Tudor domain-containing protein 15 (TDRD15), Homo sapiens

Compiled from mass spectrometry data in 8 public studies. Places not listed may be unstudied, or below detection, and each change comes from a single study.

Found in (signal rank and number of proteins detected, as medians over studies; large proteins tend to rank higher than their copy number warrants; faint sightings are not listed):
• OE19 cells | rank 450 of 3200 (1 study)
• tumor-associated macrophages | rank 780 of 4700 (2 studies, 620 to 940)
• Flp-In T-REx 293 cells | rank 1300 of 8300 (1 study)
• cultured cancer cells | rank 1400 of 8300 (1 study)
• lung | rank 4100 of 8800 (1 study)

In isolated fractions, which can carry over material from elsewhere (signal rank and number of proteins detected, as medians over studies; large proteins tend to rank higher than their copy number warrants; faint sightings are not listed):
• N/TERT keratinocytes, culture medium | rank 110 of 740 (1 study)

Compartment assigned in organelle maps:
• nucleus | NCI-H727 cells